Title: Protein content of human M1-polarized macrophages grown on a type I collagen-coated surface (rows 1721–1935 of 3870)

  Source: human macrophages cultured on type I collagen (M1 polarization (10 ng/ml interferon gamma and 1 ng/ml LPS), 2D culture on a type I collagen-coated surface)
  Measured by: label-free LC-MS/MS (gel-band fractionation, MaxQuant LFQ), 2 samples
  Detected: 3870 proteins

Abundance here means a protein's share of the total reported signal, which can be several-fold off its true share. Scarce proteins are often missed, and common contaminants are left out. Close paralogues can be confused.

NAP1L4: 54 ppm; POLR2A: 54 ppm; LIMS1/LIMS3: 54 ppm; GOT1: 54 ppm; PTGR1: 54 ppm; PPM1F: 54 ppm; PLAA: 54 ppm; ATXN2L: 54 ppm; COPS6: 54 ppm; DYNLRB1/DYNLRB2: 53 ppm; ZMYM4: 53 ppm; PPP6R1: 53 ppm; NUP93: 53 ppm; GBF1: 53 ppm; SMAP2: 53 ppm; TRMT10C: 53 ppm; AKAP9: 53 ppm; DDX60: 53 ppm; RAP1GDS1: 53 ppm; RAB7B: 53 ppm.
SPG21: 53 ppm; UCHL3: 53 ppm; CTBS: 53 ppm; PNPO: 53 ppm; SERPINH1: 52 ppm; RBM25: 52 ppm; BMP2K: 52 ppm; CIAO2A: 52 ppm; H1-0: 52 ppm; FCGR2A: 52 ppm; CZIB: 52 ppm; UBE2V2: 52 ppm; UBXN1: 52 ppm; UROD: 52 ppm; VAMP7: 52 ppm; EIF4A2: 52 ppm; DCTN4: 52 ppm; RANBP1: 52 ppm; RANGAP1: 52 ppm; FNTA: 52 ppm.
FGD2: 52 ppm; RO60: 52 ppm; AK4: 52 ppm; PLPBP: 52 ppm; CCDC47: 51 ppm; GYS1: 51 ppm; SNAP23: 51 ppm; SNRPF: 51 ppm; HINT2: 51 ppm; COX5A: 51 ppm; TARDBP: 51 ppm; ABCE1: 51 ppm; SPR: 51 ppm; RTCA: 51 ppm; FLNC: 51 ppm; MAP4K4: 51 ppm; RBM3: 51 ppm; FUBP3: 51 ppm; EIF1: 51 ppm; SYNJ2BP: 50 ppm.
GVINP1: 50 ppm; TXLNA: 50 ppm; PMM2: 50 ppm; LRPAP1: 50 ppm; SUPT5H: 50 ppm; HIP1: 50 ppm; TMEM165: 50 ppm; TBL2: 50 ppm; CDC5L: 50 ppm; FLOT2: 50 ppm; BANF1: 49 ppm; FAM162A: 49 ppm; XRN2: 49 ppm; NSDHL: 49 ppm; EMC2: 49 ppm; SUPT6H: 49 ppm; BACC1: 49 ppm; RASA4/RASA4B: 49 ppm; GNAQ: 49 ppm; SDSL: 49 ppm.
SBDS: 49 ppm; BTF3: 49 ppm; CAMK2D: 49 ppm; CDK5: 49 ppm; ELOC: 49 ppm; LAIR1: 49 ppm; PSMD7: 48 ppm; VPS35L: 48 ppm; PARP10: 48 ppm; EDF1: 48 ppm; CERT1: 48 ppm; DERL1: 48 ppm; RPL19: 48 ppm; TRAPPC4: 48 ppm; SKIC3: 48 ppm; RUVBL2: 48 ppm; FAF2: 48 ppm; PSMF1: 48 ppm; TES: 48 ppm; ZFR: 48 ppm.
TBCB: 48 ppm; SH3GLB1: 47 ppm; CD300A: 47 ppm; GAS7: 47 ppm; DAZAP1: 47 ppm; PTGES2: 47 ppm; EIF3F: 47 ppm; CPSF6: 47 ppm; CPOX: 47 ppm; CUL2: 47 ppm; BASP1: 47 ppm; CD2AP: 47 ppm; IAH1: 47 ppm; NDUFB4: 47 ppm; PI4KA: 47 ppm; RIC8A: 47 ppm; RAB29: 47 ppm; TXNDC12: 47 ppm; CYP2S1: 47 ppm; SLC39A11: 47 ppm.
ARL2: 46 ppm; WDR7: 46 ppm; RABGGTA: 46 ppm; DENND4B: 46 ppm; KATNAL2: 46 ppm; ERGIC1: 46 ppm; GALNT2: 46 ppm; GLTP: 46 ppm; NHERF1: 46 ppm; EIF3D: 46 ppm; GNG2: 46 ppm; DEK: 46 ppm; KHDRBS1: 46 ppm; VPS25: 46 ppm; OSBPL8: 46 ppm; NADK: 45 ppm; MTOR: 45 ppm; COPS4: 45 ppm; DOCK7: 45 ppm; VWA5A: 45 ppm.
MTREX: 45 ppm; NOP56: 45 ppm; SLIRP: 45 ppm; UFD1: 45 ppm; PTBP3: 45 ppm; SPG11: 45 ppm; BCAT1: 45 ppm; TRAPPC8: 45 ppm; NDUFA9: 45 ppm; CBL: 45 ppm; GOLGA3: 45 ppm; HEBP2: 45 ppm; SKAP2: 45 ppm; SEC61A1: 45 ppm; EPB41: 45 ppm; RHOC: 45 ppm; GHITM: 45 ppm; RMDN1: 45 ppm; RPE: 44 ppm; SKIC2: 44 ppm.
EMP3: 44 ppm; RASSF2: 44 ppm; AMPD2: 44 ppm; BCL2L13: 44 ppm; TNFAIP8L2: 44 ppm; IMPDH1: 44 ppm; RTRAF: 44 ppm; HOOK3: 44 ppm; PFDN5: 44 ppm; KIF19: 44 ppm; ALDH4A1: 44 ppm; CTNND1: 43 ppm; PIK3R4: 43 ppm; ZMPSTE24: 43 ppm; FCGR1A/FCGR1BP: 43 ppm; NDUFA11: 43 ppm; HDHD2: 43 ppm; PPIL3: 43 ppm; RPS15: 43 ppm; EIF2A: 43 ppm.
PCCB: 43 ppm; PABPN1: 43 ppm; CHMP2A: 43 ppm; PDCD5: 43 ppm; WDR44: 43 ppm; HGS: 43 ppm; SERPINB10: 43 ppm; FNDC3A: 43 ppm; NDUFB10: 43 ppm; WBP2: 43 ppm; RELA: 42 ppm; EPS15L1: 42 ppm; CST3: 42 ppm; DTYMK: 42 ppm; BUB3: 42 ppm; CHP1: 42 ppm; PRCP: 42 ppm; COPS3: 42 ppm; MAN2A1: 42 ppm; EMC7: 42 ppm.
FAHD1: 42 ppm; MPC2: 42 ppm; TIMM44: 42 ppm; DAPK1: 42 ppm; PLCB3: 42 ppm; PLXNC1: 41 ppm; VPS39: 41 ppm; DNAJA1: 41 ppm; KMO: 41 ppm; HDHD5: 41 ppm; ABHD14B: 41 ppm; SRRM2: 41 ppm; SLAMF8: 41 ppm; ALOX5: 41 ppm; ANO6: 41 ppm.